Saccharomyces cerevisiae PAA1 Polyamine N-acetyltransferase 1

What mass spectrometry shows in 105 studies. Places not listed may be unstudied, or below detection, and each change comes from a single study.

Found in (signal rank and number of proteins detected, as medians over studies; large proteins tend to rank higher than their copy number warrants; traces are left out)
* meiotic cells [no. 360 of 2600 (1 study)]
* cultured cells [no. 400 of 2800 (92 studies, middle half 320 to 510)]
* colonies [no. 440 of 2500 (1 study)]

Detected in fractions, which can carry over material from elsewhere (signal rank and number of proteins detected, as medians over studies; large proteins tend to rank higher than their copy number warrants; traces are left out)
* cultured cells, soluble fraction [no. 250 of 2700 (3 studies, 170 to 420)]
* cultured cells, cytosol [no. 340 of 2600 (1 study)]
* cultured cells, ribosomes [no. 360 of 1900 (1 study)]
* cultured cells, nucleus [no. 570 of 3400 (2 studies, 250 to 890)]
* cultured cells, mitochondria [no. 610 of 2800 (3 studies, 390 to 660)]
* cultured cells, vacuoles [no. 530 of 2000 (1 study)]
* cultured cells, 12,000 g pellet [no. 790 of 3600 (1 study)]
* cultured cells, 24,000 g pellet [no. 780 of 3400 (1 study)]
* cultured cells, 6,000 g pellet [no. 920 of 4000 (1 study)]
* cultured cells, 1,000 g pellet [no. 940 of 3900 (1 study)]
* cultured cells, 3,000 g pellet [no. 1000 of 3900 (1 study)]
* cultured cells, chromatin [no. 1200 of 4600 (1 study)]

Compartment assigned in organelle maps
* cytosol [yeast cells]

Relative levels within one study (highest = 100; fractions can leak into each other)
* fractions of cultured cells: whole 100, crude membranes 24, carbonate-washed membranes 18, ER membranes, Rtn1 immunoisolation 13
* fractions of cultured cells: 100 kDa filter retentate 100, 30 kDa filter retentate 85, 50 kDa filter retentate 13
* fractions of cultured cells: cytosol 100, 1,000 g pellet 38, 3,000 g pellet 37, 6,000 g pellet 36, down to 78,000 g pellet 14

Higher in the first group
* nitrogen limitation (C/N 30) vs carbon limitation — Saccharomyces cerevisiae chemostat cultures at dilution rate 0.2 per hour — 2.3× (n=2)
* nitrogen limitation (C/N 50) vs carbon limitation — Saccharomyces cerevisiae chemostat cultures at dilution rate 0.2 per hour — 4.1× (n=2)
* nitrogen limitation (C/N 115) vs carbon limitation — Saccharomyces cerevisiae chemostat cultures at dilution rate 0.2 per hour — 4× (n=2)
* 42 °C for 60 min vs 25 °C, Hsf1-depleted Msn2/4-deleted cells — Saccharomyces cerevisiae cells — 4.2× (n=3)
* 37 °C for 60 min vs 25 °C, Hsf1-depleted Msn2/4-deleted cells — Saccharomyces cerevisiae cells — 2.9× (n=3)
* Hsf1 depletion with Msn2/Msn4 deletion vs wild type, at 37 °C for 60 min — Saccharomyces cerevisiae cells — 3.2× (n=3)
* 42 °C for 30 min vs 25 °C, control strain — Saccharomyces cerevisiae anchor-away strain cells — 2.4× (n=3)
* 42 °C for 30 min vs 25 °C, Hsf1-depleted Msn2/4-deleted cells — Saccharomyces cerevisiae anchor-away strain cells — 2.2× (n=3)
* desiccated and rehydrated soluble fraction vs total lysate — clarified lysate of Saccharomyces cerevisiae BY4742 cells from log-phase culture — 1.6× (n=3)

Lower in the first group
* 24 h vs start of fermentation — Saccharomyces cerevisiae yeast cells in beer fermentation — 1.7× (n=2)
* 46 °C for 10 min vs 25 °C — soluble fraction of Saccharomyces cerevisiae cultures — 1.5× (n=3)
* ethanol vs glucose as carbon source, wild type — Saccharomyces cerevisiae cells — 1.6× (n=4)

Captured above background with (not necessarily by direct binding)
* wild-type uS5-FTP pull-down vs FTP alone — FTP affinity purifications from Saccharomyces cerevisiae cells — quantified only in uS5 wild type (n=4)
* His-Hsc82 pull-down vs untagged strain pull-down — cobalt-affinity pull-downs from UV-irradiated Saccharomyces cerevisiae W303 cells — 3.1× (n=3)
* His-Hsp90-Bpa pull-down vs untagged strain pull-down — cobalt-affinity pull-downs from UV-irradiated Saccharomyces cerevisiae W303 cells — 2.9× (n=3)

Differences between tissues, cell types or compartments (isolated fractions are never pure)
* Elo3-isolated ER membranes vs whole cell lysate — Saccharomyces cerevisiae cells expressing Elo3 bait grown in SCD complete medium — 3.2× lower (n=3)
* Rtn1-isolated ER membranes vs whole cell lysate — Saccharomyces cerevisiae cells expressing Rtn1 bait grown in SCD complete medium — 3.3× lower (n=3)